Francisella tularensis FTN_1465 – Two-component response regulator

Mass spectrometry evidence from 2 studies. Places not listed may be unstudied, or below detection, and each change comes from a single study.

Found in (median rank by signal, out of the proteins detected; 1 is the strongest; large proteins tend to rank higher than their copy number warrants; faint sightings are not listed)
- cultured cells; rank 57 of 1300 (1 study)

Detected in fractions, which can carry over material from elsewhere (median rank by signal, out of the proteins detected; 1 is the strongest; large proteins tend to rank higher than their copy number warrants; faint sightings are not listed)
- cultured cells, membranes; rank 190 of 1100 (1 study)

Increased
- membrane-enriched fraction of Francisella tularensis subsp. novicida U112 cultures | lpxD1 null mutant vs wild type, both at 18 °C | 2.3× (n=3)
- membrane-enriched fraction of Francisella tularensis subsp. novicida U112 cultures | lpxD1 null mutant vs wild type, both at 21 °C | 1.6× (n=3)